**Y57G11C.3 (Putative 6-phosphogluconolactonase), Caenorhabditis elegans**

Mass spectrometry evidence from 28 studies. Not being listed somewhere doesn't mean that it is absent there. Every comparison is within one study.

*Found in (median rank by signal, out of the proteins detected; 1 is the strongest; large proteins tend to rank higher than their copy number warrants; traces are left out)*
embryo; rank 500 of 1900 (1 study)
gravid adult; rank 780 of 3400 (1 study)
dauer larva; rank 770 of 3100 (1 study)
whole body; rank 1100 of 5100 (8 studies, middle half 690 to 1400)
larva; rank 900 of 3300 (1 study)
whole animal; rank 1200 of 4700 (4 studies, 730 to 1600)
whole organism; rank 1100 of 4100 (6 studies, 870 to 1700)
L4 larva; rank 1200 of 3800 (2 studies, 1100 to 1300)
young adult; rank 1400 of 4900 (1 study)
gonad; rank 1100 of 2500 (1 study)
whole worm; rank 800 of 1400 (1 study)
adult worm; rank 1100 of 2100 (1 study)
intestine; rank 1200 of 2100 (1 study)

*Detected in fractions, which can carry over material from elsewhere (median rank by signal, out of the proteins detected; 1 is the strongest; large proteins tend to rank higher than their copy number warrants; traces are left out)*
whole-animal lysate, soluble fraction; rank 790 of 4000 (1 study)

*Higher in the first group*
insoluble protein aggregates from Caenorhabditis elegans | day 6 vs day 0, wild type | 1.8× (n=3)
whole adult C. elegans worms | daf-2(e1370) vs wild type, both at day 15 of adulthood | 1.6× (n=4)

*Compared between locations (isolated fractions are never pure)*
Caenorhabditis elegans | gonad vs intestine, tissue pooled from five worms | 1.6× higher (n=4)